Title: Polyadenylate-binding protein 2 (Pabpn1), Mus musculus (entries 1 to 188 of 376)

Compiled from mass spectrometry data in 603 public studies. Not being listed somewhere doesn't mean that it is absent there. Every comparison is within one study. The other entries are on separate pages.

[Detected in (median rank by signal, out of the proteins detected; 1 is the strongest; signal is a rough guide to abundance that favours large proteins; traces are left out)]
LSK hematopoietic stem and progenitor cells [rank 250 of 1500 (1 study)]
neocortex [rank 470 of 5100 (1 study)]
round spermatids [rank 580 of 6100 (2 studies)]
T cells [rank 560 of 5100 (4 studies, 350 to 800)]
thymus [rank 700 of 7800 (3 studies, 660 to 1200)]
spleen B cells [rank 620 of 5900 (2 studies, 600 to 640)]
gastruloids [rank 600 of 5000 (1 study)]
head [rank 660 of 5800 (1 study)]
Pfa1 embryonic fibroblasts [rank 380 of 1900 (1 study)]
Neuro-2a cells [rank 530 of 3500 (3 studies, 420 to 600)]
embryonic stem cells [rank 660 of 5000 (25 studies, middle half 560 to 830)]
marginal zone B cells [rank 660 of 4900 (1 study)]
splenic marginal zone B cells [rank 660 of 4900 (1 study)]
hepatoma cells [rank 900 of 8600 (1 study)]
activated B cells [rank 870 of 7800 (2 studies, 660 to 1100)]
blastocyst [rank 670 of 4300 (4 studies, 570 to 1200)]
mIMCD-3 cells [rank 730 of 5100 (2 studies, 650 to 820)]
retinal progenitor cells [rank 710 of 4700 (1 study)]
neural progenitor cells [rank 720 of 4600 (2 studies, 580 to 860)]
orthotopic ovarian tumor [rank 330 of 930 (1 study)]
Hoxb8-FL cells [rank 560 of 2600 (1 study)]
neural stem cells [rank 700 of 4000 (3 studies, 460 to 970)]
pluripotent stem cells [rank 940 of 7000 (1 study)]
CD8+ T cells [rank 910 of 6500 (15 studies, middle half 760 to 1100)]
inhibitory forebrain neurons [rank 700 of 3800 (1 study)]
somites [rank 1000 of 7500 (1 study)]
bone marrow pro/pre-B cells [rank 750 of 4200 (1 study)]
preCFU-E bone marrow progenitors [rank 780 of 4400 (1 study)]
BV-2 cells [rank 910 of 6000 (5 studies, 780 to 2000)]
Pfa1 cells [rank 750 of 4100 (1 study)]
activated T cells [rank 560 of 2300 (1 study)]
CGR8 cells [rank 930 of 6000 (1 study)]
γδT17 cells [rank 940 of 6100 (1 study)]
muscle stem cells [rank 940 of 5900 (2 studies, 870 to 1000)]
preMegE bone marrow progenitors [rank 800 of 4200 (1 study)]
natural killer cells [rank 840 of 4600 (1 study)]
embryo [rank 900 of 5400 (2 studies, 610 to 1200)]
dentate gyrus granule cell layer [rank 760 of 3700 (1 study)]
RAW264.7 cells [rank 890 of 5100 (4 studies, 260 to 1300)]
cytotoxic T cells [rank 1000 of 6600 (5 studies, 740 to 1200)]
blood progenitor cells [rank 1100 of 8300 (1 study)]
pre-B cells [rank 680 of 3000 (2 studies, 350 to 1000)]
ovary [rank 1000 of 6900 (2 studies, 620 to 1500)]
astrocytes [rank 1000 of 6800 (2 studies, 870 to 1200)]
cecal submucosal edema [rank 570 of 2100 (1 study)]
CD4+ T cells [rank 1000 of 6100 (9 studies, middle half 800 to 1600)]
renal proximal tubule cells [rank 580 of 2000 (1 study)]
posterior presomitic mesoderm [rank 1100 of 7400 (1 study)]
primary myoblasts [rank 930 of 5000 (2 studies, 760 to 1100)]
embryonic cerebral cortex [rank 960 of 5300 (1 study)]
kidney glomerulus [rank 1200 of 8800 (1 study)]
fetal liver HSPCs [rank 810 of 3800 (1 study)]
pancreatic cancer cells [rank 1100 of 7100 (1 study)]
naive CD8+ T cells [rank 920 of 4700 (2 studies, 810 to 1000)]
hematopoietic progenitor cells [rank 1100 of 6600 (1 study)]
BMA3.1A7 cells [rank 1000 of 5500 (1 study)]
C2C12 cells [rank 1200 of 7200 (1 study)]
B cells [rank 1100 of 6000 (3 studies, 690 to 3500)]
neural retina [rank 1100 of 6200 (2 studies, 820 to 1400)]
anterior presomitic mesoderm [rank 1200 of 7500 (1 study)]
J774A.1 cells [rank 1100 of 5900 (1 study)]
activated splenocytes [rank 1000 of 5000 (1 study)]
cardiac outflow tract [rank 1100 of 6200 (1 study)]
RAW264.7 cells (Mus musculus with Streptococcus suis) [rank 770 of 2800 (1 study)]
induced regulatory T cells [rank 890 of 3800 (1 study)]
large intestine [rank 1300 of 7300 (1 study)]
NIH-3T3 cells [rank 1000 of 4600 (6 studies, 760 to 1600)]
Hepa 1-6 cells [rank 1200 of 6100 (2 studies, 520 to 1800)]
splenic red pulp macrophages [rank 1200 of 6400 (1 study)]
microglia [rank 1100 of 5600 (10 studies, middle half 870 to 1600)]
forebrain excitatory neurons [rank 1000 of 4700 (1 study)]
leukemia stem cells [rank 1200 of 6100 (2 studies, 790 to 1600)]
Ba/F3 cells [rank 1100 of 4900 (3 studies, 670 to 1200)]
fibroblasts [rank 1300 of 6400 (2 studies, 950 to 1600)]
intestinal epithelial cells [rank 1400 of 7300 (1 study)]
mammary tumor cells [rank 830 of 2800 (2 studies, 500 to 1200)]
hematopoietic stem cells [rank 640 of 1500 (3 studies, 390 to 980)]
bEnd.3 cells [rank 1200 of 5300 (2 studies, 820 to 1600)]
rod photoreceptors [rank 540 of 1100 (1 study)]
lineage-negative bone marrow cells [rank 1100 of 4000 (1 study)]
cochlea [rank 650 of 1500 (1 study)]
CLU177 cells [rank 1100 of 4100 (1 study)]
mast cells [rank 1400 of 6600 (1 study)]
intestinal organoids [rank 1200 of 4600 (3 studies, 1100 to 1300)]
tenocytes [rank 1400 of 6200 (1 study)]
spermatocytes [rank 1400 of 7000 (1 study)]
intestine [rank 1500 of 7600 (3 studies, 1100 to 1700)]
small cell lung cancer cells [rank 1300 of 5700 (1 study)]
MutuDC cells [rank 1400 of 6400 (1 study)]
spleen [rank 1400 of 6300 (12 studies, middle half 900 to 1700)]
AML cells [rank 1300 of 5600 (1 study)]
lymph node T cells [rank 1500 of 7000 (1 study)]
jejunum [rank 1500 of 6700 (2 studies, 1000 to 1900)]
blood myeloid cells [rank 1400 of 6000 (1 study)]
testis [rank 1300 of 5500 (8 studies, middle half 890 to 1600)]
peritoneal macrophages [rank 1500 of 6800 (1 study)]
cortical neurons (Mus musculus with West Nile virus) [rank 1300 of 4800 (1 study)]
bone marrow neutrophils [rank 1100 of 4000 (3 studies, 630 to 1400)]
intestinal crypts [rank 1100 of 3800 (2 studies, 450 to 1800)]
cultured microglia [rank 1500 of 7000 (1 study)]
B16-F10 cells [rank 1600 of 7400 (1 study)]
immortalized bone marrow-derived macrophages [rank 1200 of 4400 (5 studies, 870 to 2700)]
retina [rank 1100 of 3800 (12 studies, middle half 880 to 1400)]
femur [rank 1500 of 6200 (1 study)]
paw skin [rank 1500 of 6900 (2 studies, 1100 to 2000)]
C2C12 myoblasts [rank 770 of 1700 (1 study)]
ileum [rank 1500 of 6100 (1 study)]
kidney medullary cells [rank 1200 of 4200 (1 study)]
spermatogonia [rank 1500 of 5900 (2 studies, 1000 to 1900)]
embryonic fibroblasts [rank 1300 of 4800 (24 studies, middle half 950 to 1700)]
MIN6 cells [rank 1000 of 3000 (1 study)]
naive CD4+ T cells [rank 1200 of 3800 (3 studies, 1100 to 1700)]
iKras PDAC cells [rank 1400 of 5100 (1 study)]
hepatocytes [rank 1200 of 3900 (5 studies, 800 to 4600)]
immortalized macrophages [rank 1100 of 3400 (2 studies, 860 to 1400)]
cortical neurons [rank 1400 of 4900 (7 studies, 240 to 2400)]
AML12 cells [rank 1300 of 4100 (3 studies, 1000 to 1400)]
splenic CD4+ T cells [rank 810 of 1700 (1 study)]
lung fibroblasts [rank 1700 of 7100 (1 study)]
forearm bone [rank 1600 of 6400 (1 study)]
colon secretory progenitor cells [rank 670 of 1100 (1 study)]
IMG microglial cells [rank 1800 of 7700 (2 studies, 1200 to 2300)]
granulosa cells [rank 1100 of 3200 (1 study)]
cortical cultures [rank 1000 of 2700 (2 studies, 170 to 1900)]
small intestine [rank 1600 of 6000 (2 studies, 800 to 2300)]
distal colon [rank 1600 of 6000 (1 study)]
bone marrow-derived dendritic cells [rank 1200 of 3200 (1 study)]
morula [rank 1200 of 3300 (3 studies, 760 to 1900)]
skin fibroblasts [rank 1500 of 5400 (1 study)]
Hoxb8 progenitor cells [rank 1400 of 4800 (1 study)]
spinal cord stem cell cultures [rank 1400 of 4900 (1 study)]
colon enterocytes [rank 800 of 1500 (1 study)]
C2C12 myotubes [rank 1300 of 3800 (3 studies, 1000 to 2100)]
bone marrow [rank 1400 of 4400 (4 studies, 700 to 1500)]
muscle satellite cells [rank 1100 of 2700 (1 study)]
cerebral microvessels [rank 1000 of 2300 (1 study)]
cerebellum [rank 1400 of 4500 (6 studies, 960 to 1800)]
pelvis [rank 1700 of 6100 (1 study)]
proximal colon [rank 1700 of 5900 (1 study)]
midbrain [rank 1500 of 5100 (1 study)]
liver-recruited macrophages [rank 1500 of 4600 (1 study)]
alveolar type 2 cells [rank 1300 of 3700 (1 study)]
E0771 cells [rank 1700 of 6000 (1 study)]
primary hepatocytes [rank 1600 of 4900 (2 studies, 1400 to 1800)]
primary neurons [rank 2100 of 9200 (1 study)]
gonadal adipose tissue [rank 1800 of 6400 (1 study)]
cortical GFP-negative cells [rank 1400 of 3900 (2 studies, 1200 to 1600)]
colon crypt stem cells [rank 900 of 1600 (1 study)]
stomach [rank 2000 of 7700 (3 studies, 1500 to 2200)]
spinal cord neural stem cells [rank 1700 of 5400 (1 study)]
hippocampal neurons [rank 2000 of 7300 (2 studies, 1700 to 2200)]
skeletal muscle [rank 1600 of 4600 (5 studies, 1200 to 2800)]
bone marrow monocytes [rank 1500 of 4100 (1 study)]
skin [rank 1200 of 2600 (3 studies, 800 to 1700)]
bone marrow-derived macrophages [rank 1600 of 5100 (9 studies, middle half 1100 to 2000)]
Paneth cells [rank 1600 of 4600 (1 study)]
small intestine epithelium [rank 1500 of 4200 (2 studies, 1300 to 1700)]
colon epithelium (Mus musculus with Citrobacter rodentium) [rank 1900 of 6300 (1 study)]
visceral adipose tissue [rank 1900 of 6300 (2 studies, 1000 to 2800)]
pancreatic islets [rank 1800 of 5700 (4 studies, 910 to 2500)]
synovial fluid cells [rank 1400 of 3100 (1 study)]
hippocampal CA pyramidal cell layer [rank 1500 of 3800 (1 study)]
RIL-175 cells [rank 1100 of 1900 (1 study)]
cortical cultures (Mus musculus with Human alphaherpesvirus 1) [rank 1600 of 4100 (1 study)]
T-cell blasts [rank 1600 of 4100 (1 study)]
Y1 cells [rank 1400 of 3400 (1 study)]
lung [rank 1900 of 5800 (17 studies, middle half 1400 to 2100)]
liver endothelial cells [rank 1600 of 4100 (1 study)]
NCU10K cells [rank 1500 of 3600 (1 study)]
glomerular endothelial cells [rank 1600 of 4000 (1 study)]
pancreas [rank 2200 of 7400 (2 studies, 2100 to 2200)]
Paneth cells (Mus musculus with Salmonella enterica) [rank 1700 of 4600 (1 study)]
mesangial cells [rank 1500 of 3500 (1 study)]
osteoclasts [rank 1500 of 3400 (1 study)]
LLC cells [rank 1900 of 5500 (1 study)]
LM3 cells [rank 2000 of 5800 (1 study)]
Th17 cells [rank 1800 of 4600 (2 studies, 680 to 2800)]
lung tumor-derived cells [rank 1100 of 1800 (1 study)]
cardiac endothelial cells [rank 1200 of 2100 (1 study)]
subcutaneous white adipose tissue [rank 2000 of 6100 (3 studies, 1900 to 2200)]
glomerulus [rank 1700 of 4200 (5 studies, 720 to 3000)]
lung tumor [rank 1900 of 5500 (1 study)]
colon epithelial cells [rank 1800 of 4700 (5 studies, 1200 to 4000)]
subcutaneous adipose tissue [rank 2100 of 6200 (2 studies, 1400 to 2800)]
pancreatic cancer organoids [rank 1900 of 5100 (1 study)]
sciatic nerve [rank 2200 of 6700 (4 studies, 2200 to 3600)]
brown adipose tissue [rank 2100 of 6000 (5 studies, 1600 to 2600)]
8-cell embryo [rank 1700 of 3900 (2 studies, 1500 to 1900)]